npl-4.1 Nuclear protein localization protein 4 homolog 1, Caenorhabditis elegans

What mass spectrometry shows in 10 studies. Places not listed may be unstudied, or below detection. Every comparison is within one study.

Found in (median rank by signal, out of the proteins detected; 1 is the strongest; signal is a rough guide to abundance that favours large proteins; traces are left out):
* whole organism  no. 1400 of 4000 (2 studies)
* young adult  no. 1900 of 5400 (1 study)
* whole body  no. 2400 of 5100 (4 studies, 2100 to 3400)

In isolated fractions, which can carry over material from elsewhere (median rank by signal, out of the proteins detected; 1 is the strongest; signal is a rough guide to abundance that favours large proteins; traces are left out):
* whole-animal lysate, soluble fraction  no. 780 of 4000 (1 study)

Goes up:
* single whole adult Caenorhabditis elegans worms; adult day 10 vs adult day 1: 1.6× (n=10)
* insoluble fraction of lysate from non-synchronized hsp-17 deletion Caenorhabditis elegans heated at 37 °C; added Sip1 vs no added chaperone: 17× (n=4)
* whole adult Caenorhabditis elegans worms fed E. coli HT115; adult day 12 vs adult day 2, both control RNAi: 1.6× (n=5)
* 1-day-old adult Caenorhabditis elegans wild-type worms; cisplatin (300 ug/ml, 6 h) vs untreated: 1.5× (n=4)
* 1-day-old adult Caenorhabditis elegans sek-1 mutant worms; cisplatin (300 ug/ml, 6 h) vs untreated, in sek-1 mutants: 1.3× (n=4)

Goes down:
* soluble fraction of lysate from non-synchronized hsp-17 deletion Caenorhabditis elegans heated at 37 °C; added Sip1 vs no added chaperone: 1.7× (n=4)

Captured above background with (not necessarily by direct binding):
* TurboID proximity-labelling pull-downs from adult Caenorhabditis elegans; TurboID::NPP-14 pull-down vs TurboID::PIE-1 3'UTR control: 12× (n=3)

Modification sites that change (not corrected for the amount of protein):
* K197 ubiquitination (diGly remnant on lysine) (H2KYU6): whole day-5 adult Caenorhabditis elegans worms; rpn-6 RNAi vs empty-vector RNAi: 2.5× higher (n=3)